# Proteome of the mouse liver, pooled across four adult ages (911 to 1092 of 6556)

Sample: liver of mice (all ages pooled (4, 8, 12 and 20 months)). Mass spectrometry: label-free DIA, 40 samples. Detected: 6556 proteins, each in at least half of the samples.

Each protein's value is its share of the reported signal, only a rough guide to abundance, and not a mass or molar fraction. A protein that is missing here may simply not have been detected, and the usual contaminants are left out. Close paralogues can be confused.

| gene | name | amount (%) |
| --- | --- | --- |
| Pcbp2 | Poly(rC)-binding protein 2 | 0.015 |
| Atp6v1g1 | V-type proton ATPase subunit G 1 | 0.014 |
| Sdhc | Succinate dehydrogenase cytochrome b560 subunit, mitochondrial | 0.014 |
| Aadat | Kynurenine/alpha-aminoadipate aminotransferase, mitochondrial | 0.014 |
| Pcdh1 | Protocadherin 1 | 0.014 |
| Tmem135 | Transmembrane protein 135 | 0.014 |
| Acot13 | Acyl-coenzyme A thioesterase 13 | 0.014 |
| Psma5 | Proteasome subunit alpha type-5 | 0.014 |
| Gclc | Glutamate--cysteine ligase catalytic subunit | 0.014 |
| Ugt1a9 | UDP-glucuronosyltransferase 1A9 | 0.014 |
| Ccdc124 | Coiled-coil domain-containing protein 124 | 0.014 |
| Cast | Calpastatin | 0.014 |
| Slirp | SRA stem-loop-interacting RNA-binding protein, mitochondrial | 0.014 |
| Hopx | Homeodomain-only protein | 0.014 |
| Ech1 | Delta(3,5)-Delta(2,4)-dienoyl-CoA isomerase, mitochondrial | 0.014 |
| Uba1 | Ubiquitin-like modifier-activating enzyme 1 | 0.014 |
| Acy3 | N-acyl-aromatic-L-amino acid amidohydrolase (carboxylate-forming) | 0.014 |
| Sult1d1 | Sulfotransferase 1 family member D1 | 0.014 |
| Dstn | Destrin | 0.014 |
| Eif5 | Eukaryotic translation initiation factor 5 | 0.014 |
| Galm | Galactose mutarotase | 0.014 |
| Pqbp1 | Polyglutamine-binding protein 1 | 0.014 |
| Bst2 | Bone marrow stromal antigen 2 | 0.014 |
| Cox17 | Cytochrome c oxidase copper chaperone | 0.014 |
| Actr2 | Actin-related protein 2 | 0.014 |
| Ubap2l | Ubiquitin-associated protein 2-like | 0.014 |
| Marcks | Myristoylated alanine-rich C-kinase substrate | 0.014 |
| Rbpms | RNA-binding protein with multiple splicing | 0.014 |
| Dnttip2 | Deoxynucleotidyltransferase terminal-interacting protein 2 | 0.014 |
| Vdac2 | Non-selective voltage-gated ion channel VDAC2 | 0.014 |
| Eea1 | Early endosome antigen 1 | 0.014 |
| Mtpn | Myotrophin | 0.014 |
| Dcxr | L-xylulose reductase | 0.014 |
| Plin2 | Perilipin-2 | 0.014 |
| Gclm | Glutamate--cysteine ligase regulatory subunit | 0.014 |
| Asgr2 | Asialoglycoprotein receptor 2 | 0.014 |
| Sdc1 | Syndecan-1 | 0.014 |
| Gbe1 | 1,4-alpha-glucan-branching enzyme | 0.014 |
| Cd1d1 | Antigen-presenting glycoprotein CD1d1 | 0.014 |
| Amt | Aminomethyltransferase, mitochondrial | 0.014 |
| Mmut | Methylmalonyl-CoA mutase, mitochondrial | 0.014 |
| Gsdmd | Gasdermin-D | 0.013 |
| Ddc | Aromatic-L-amino-acid decarboxylase | 0.013 |
| B2m | Beta-2-microglobulin | 0.013 |
| Tmem14c | Transmembrane protein 14C | 0.013 |
| Rpn2 | Dolichyl-diphosphooligosaccharide--protein glycosyltransferase subunit 2 | 0.013 |
| Gstm6 | Glutathione S-transferase Mu 6 | 0.013 |
| Cmc2 | COX assembly mitochondrial protein 2 homolog | 0.013 |
| Nat8f1 | N-acetyltransferase 8 (GCN5-related) family member 1 | 0.013 |
| Parpbp | PCNA-interacting partner | 0.013 |
| Akap1 | A-kinase anchor protein 1, mitochondrial | 0.013 |
| Lman1 | Protein ERGIC-53 | 0.013 |
| Papss2 | Bifunctional 3'-phosphoadenosine 5'-phosphosulfate synthase 2 | 0.013 |
| Larp4 | La-related protein 4 | 0.013 |
| Ugt1a6 | UDP-glucuronosyltransferase 1A6 | 0.013 |
| Clip2 | CAP-Gly domain-containing linker protein 2 | 0.013 |
| Tars1 | Threonine--tRNA ligase 1, cytoplasmic | 0.013 |
| Echdc2 | Enoyl-CoA hydratase domain-containing protein 2, mitochondrial | 0.013 |
| Ubfd1 | Ubiquitin domain-containing protein UBFD1 | 0.013 |
| Pzp | Pregnancy zone protein | 0.013 |
| Pcca | Propionyl-CoA carboxylase alpha chain, mitochondrial | 0.013 |
| Dpy30 | Protein dpy-30 homolog | 0.013 |
| Ndufa8 | NADH dehydrogenase [ubiquinone] 1 alpha subcomplex subunit 8 | 0.013 |
| Ehd3 | EH domain-containing protein 3 | 0.013 |
| Echdc3 | Enoyl-CoA hydratase domain-containing protein 3, mitochondrial | 0.013 |
| Ndufb7 | NADH dehydrogenase [ubiquinone] 1 beta subcomplex subunit 7 | 0.013 |
| Trim28 | Transcription intermediary factor 1-beta | 0.013 |
| Ssr4 | Translocon-associated protein subunit delta | 0.013 |
| Psmb1 | Proteasome subunit beta type-1 | 0.013 |
| Lpcat1 | Lysophosphatidylcholine acyltransferase 1 | 0.013 |
| Tomm5 | Mitochondrial import receptor subunit TOM5 homolog | 0.013 |
| Tmod3 | Tropomodulin-3 | 0.013 |
| Kyat1 | Kynurenine--oxoglutarate transaminase 1 | 0.013 |
| Apoa4 | Apolipoprotein A-IV | 0.013 |
| Gspt1 | Eukaryotic peptide chain release factor GTP-binding subunit ERF3A | 0.013 |
| Thrsp | Thyroid hormone-inducible hepatic protein | 0.013 |
| Hsd3b5 | NADPH-dependent 3-keto-steroid reductase Hsd3b5 | 0.013 |
| Ndufb6 | NADH dehydrogenase [ubiquinone] 1 beta subcomplex subunit 6 | 0.013 |
| Ubxn4 | UBX domain-containing protein 4 | 0.013 |
| Q9CYS6 | Uncharacterized protein C2orf72 homolog | 0.013 |
| Lrp1 | Prolow-density lipoprotein receptor-related protein 1 | 0.013 |
| Tomm6 | Mitochondrial import receptor subunit TOM6 homolog | 0.013 |
| Gcn1 | Stalled ribosome sensor GCN1 | 0.013 |
| Efhd2 | EF-hand domain-containing protein D2 | 0.013 |
| Ndufs3 | NADH dehydrogenase [ubiquinone] iron-sulfur protein 3, mitochondrial | 0.013 |
| Arpc4 | Actin-related protein 2/3 complex subunit 4 | 0.013 |
| Dars1 | Aspartate--tRNA ligase, cytoplasmic | 0.013 |
| Snx2 | Sorting nexin-2 | 0.013 |
| Srrm2 | Serine/arginine repetitive matrix protein 2 | 0.013 |
| Pafah1b1 | Platelet-activating factor acetylhydrolase IB subunit beta | 0.013 |
| Srsf7 | Serine/arginine-rich splicing factor 7 | 0.013 |
| Txndc15 | Thioredoxin domain-containing protein 15 | 0.013 |
| Hsd17b8 | (3R)-3-hydroxyacyl-CoA dehydrogenase | 0.013 |
| Psma2 | Proteasome subunit alpha type-2 | 0.013 |
| Mrrf | Ribosome-recycling factor, mitochondrial | 0.012 |
| Hexb | Beta-hexosaminidase subunit beta | 0.012 |
| Zc3h18 | Zinc finger CCCH domain-containing protein 18 | 0.012 |
| Erh | Enhancer of rudimentary homolog | 0.012 |
| Ndufs2 | NADH dehydrogenase [ubiquinone] iron-sulfur protein 2, mitochondrial | 0.012 |
| Cndp2 | Cytosolic non-specific dipeptidase | 0.012 |
| Cadm1 | Cell adhesion molecule 1 | 0.012 |
| Cyp3a13 | Cytochrome P450 3A13 | 0.012 |
| Ppm1g | Protein phosphatase 1G | 0.012 |
| Timm9 | Mitochondrial import inner membrane translocase subunit Tim9 | 0.012 |
| Isca2 | Iron-sulfur cluster assembly 2 homolog, mitochondrial | 0.012 |
| 1600014C10Rik | RIKEN cDNA 1600014C10 gene | 0.012 |
| Lmna | Prelamin-A/C | 0.012 |
| Tnks1bp1 | 182 kDa tankyrase-1-binding protein | 0.012 |
| Mug1 | Murinoglobulin-1 | 0.012 |
| Rbmx | RNA-binding motif protein, X chromosome | 0.012 |
| Cpox | Oxygen-dependent coproporphyrinogen-III oxidase, mitochondrial | 0.012 |
| Slc25a11 | Mitochondrial 2-oxoglutarate/malate carrier protein | 0.012 |
| Eif3a | Eukaryotic translation initiation factor 3 subunit A | 0.012 |
| Chp1 | Calcineurin B homologous protein 1 | 0.012 |
| Mrpl40 | Large ribosomal subunit protein mL40 | 0.012 |
| Gstt2 | Glutathione S-transferase theta-2 | 0.012 |
| Nit1 | Deaminated glutathione amidase | 0.012 |
| Pdia5 | Protein disulfide-isomerase A5 | 0.012 |
| Gcat | 2-amino-3-ketobutyrate coenzyme A ligase, mitochondrial | 0.012 |
| Septin9 | Septin-9 | 0.012 |
| Mrps31 | Small ribosomal subunit protein mS31 | 0.012 |
| Tmem30a | Cell cycle control protein 50A | 0.012 |
| Pacsin2 | Protein kinase C and casein kinase substrate in neurons protein 2 | 0.012 |
| Cct3 | T-complex protein 1 subunit gamma | 0.012 |
| Ywhab | 14-3-3 protein beta/alpha | 0.012 |
| Ece1 | Endothelin-converting enzyme 1 | 0.012 |
| Dnajc8 | DnaJ homolog subfamily C member 8 | 0.012 |
| Rab11b | Ras-related protein Rab-11B | 0.012 |
| Dad1 | Dolichyl-diphosphooligosaccharide--protein glycosyltransferase subunit DAD1 | 0.012 |
| Palmd | Palmdelphin | 0.012 |
| Psmc1 | 26S proteasome regulatory subunit 4 | 0.012 |
| Pex39 | Peroxisomal biogenesis factor 39 | 0.012 |
| Wasf2 | Actin-binding protein WASF2 | 0.012 |
| Ndufa6 | NADH dehydrogenase [ubiquinone] 1 alpha subcomplex subunit 6 | 0.012 |
| Hypk | Huntingtin-interacting protein K | 0.012 |
| Ndufb9 | NADH dehydrogenase [ubiquinone] 1 beta subcomplex subunit 9 | 0.012 |
| Cct4 | T-complex protein 1 subunit delta | 0.012 |
| Crot | Peroxisomal carnitine O-octanoyltransferase | 0.012 |
| Cct8 | T-complex protein 1 subunit theta | 0.012 |
| Cyp2a4 | Cytochrome P450 2A4 | 0.012 |
| Cyp2c68 | Cytochrome P450, family 2, subfamily c, polypeptide 68 | 0.012 |
| Prodh | Proline dehydrogenase 1, mitochondrial | 0.012 |
| Rwdd1 | RWD domain-containing protein 1 | 0.012 |
| Hmgb2 | High mobility group protein B2 | 0.012 |
| Apoa5 | Apolipoprotein A-V | 0.012 |
| Slc25a22 | Mitochondrial glutamate carrier 1 | 0.012 |
| Dynll2 | Dynein light chain 2, cytoplasmic | 0.012 |
| Naprt | Nicotinate phosphoribosyltransferase | 0.012 |
| Kdm1a | Lysine-specific histone demethylase 1A | 0.011 |
| Ndufa5 | NADH dehydrogenase [ubiquinone] 1 alpha subcomplex subunit 5 | 0.011 |
| Cyp2c54 | Cytochrome P450 2C54 | 0.011 |
| Atxn2l | Ataxin-2-like protein | 0.011 |
| Man2b1 | Lysosomal alpha-mannosidase | 0.011 |
| Sumo1 | Small ubiquitin-related modifier 1 | 0.011 |
| Mcrip2 | MAPK regulated corepressor interacting protein 2 | 0.011 |
| Nop16 | Nucleolar protein 16 | 0.011 |
| Sec14l4 | SEC14-like protein 4 | 0.011 |
| Ngp | Neutrophilic granule protein | 0.011 |
| Fga | Fibrinogen alpha chain | 0.011 |
| Ttc38 | Tetratricopeptide repeat protein 38 | 0.011 |
| Tpd52 | Tumor protein D52 | 0.011 |
| Plrg1 | Pleiotropic regulator 1 | 0.011 |
| Bid | BH3-interacting domain death agonist | 0.011 |
| Znf207 | BUB3-interacting and GLEBS motif-containing protein ZNF207 | 0.011 |
| Rap1a | Ras-related protein Rap-1A | 0.011 |
| S100a13 | Protein S100-A13 | 0.011 |
| Tpp1 | Tripeptidyl-peptidase 1 | 0.011 |
| Gk | Glycerol kinase | 0.011 |
| Mccc2 | Methylcrotonoyl-CoA carboxylase beta chain, mitochondrial | 0.011 |
| Arpc3 | Actin-related protein 2/3 complex subunit 3 | 0.011 |
| Znf706 | Zinc finger protein 706 | 0.011 |
| Fmo3 | Flavin-containing monooxygenase 3 | 0.011 |
| Letm1 | Mitochondrial proton/calcium exchanger protein | 0.011 |
| Dnajc1 | DnaJ homolog subfamily C member 1 | 0.011 |
| Xdh | Xanthine dehydrogenase/oxidase | 0.011 |
| Anp32e | Acidic leucine-rich nuclear phosphoprotein 32 family member E | 0.011 |
| Mpst | 3-mercaptopyruvate sulfurtransferase | 0.011 |
| Ndufa10 | NADH dehydrogenase [ubiquinone] 1 alpha subcomplex subunit 10, mitochondrial | 0.011 |
| Ogdh | 2-oxoglutarate dehydrogenase complex component E1 | 0.011 |
| Lgmn | Legumain | 0.011 |
| Rps27l | Small ribosomal subunit protein eS27-like | 0.011 |
| Ndufa12 | NADH dehydrogenase [ubiquinone] 1 alpha subcomplex subunit 12 | 0.011 |